SUN4 Probable secreted beta-glucosidase SUN4 in Saccharomyces cerevisiae [P53616]

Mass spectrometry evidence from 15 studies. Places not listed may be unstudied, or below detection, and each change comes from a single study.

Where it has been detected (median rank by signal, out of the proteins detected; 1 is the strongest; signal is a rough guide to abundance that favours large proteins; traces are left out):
- colonies — no. 1400 of 2500 (1 study)
- cultured cells — no. 2300 of 4000 (13 studies, middle half 1600 to 2400)

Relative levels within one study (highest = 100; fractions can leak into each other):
- fractions of cultured cells: 50 kDa filter retentate 100, 100 kDa filter retentate 22, 30 kDa filter retentate 18

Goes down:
- Saccharomyces cerevisiae P1 strain colonies grown 4 days on GMA medium; psr1 psr2 double deletion vs wild type: 1.5x (n=3)
- whole cells of Saccharomyces cerevisiae strain BY4741; oleate vs glucose as carbon source: 2.1x (n=4)